PCDH1 – Protocadherin 1, Macaca mulatta [A0A1D5QHG9]

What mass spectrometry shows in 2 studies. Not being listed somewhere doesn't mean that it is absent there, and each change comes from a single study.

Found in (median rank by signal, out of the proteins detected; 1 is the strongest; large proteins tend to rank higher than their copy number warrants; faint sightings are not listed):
  hippocampus  #990 of 5800 (1 study)
  cerebrospinal fluid  #390 of 750 (1 study)
  superior temporal gyrus  #1100 of 6000 (1 study)
  frontal pole  #1100 of 6000 (1 study)
  supramarginal gyrus  #1400 of 6200 (1 study)
  lung  #1800 of 6200 (1 study)
  hypothalamus  #2500 of 6100 (1 study)
  uterus  #2400 of 4800 (1 study)
  thyroid gland  #2600 of 5000 (1 study)
  kidney  #3300 of 5900 (1 study)
  skin of back  #3300 of 5300 (1 study)
  ileocecum  #3500 of 5300 (1 study)
  cecum  #4100 of 6500 (1 study)
  stomach  #4300 of 6600 (1 study)
  adrenal gland  #5000 of 7100 (1 study)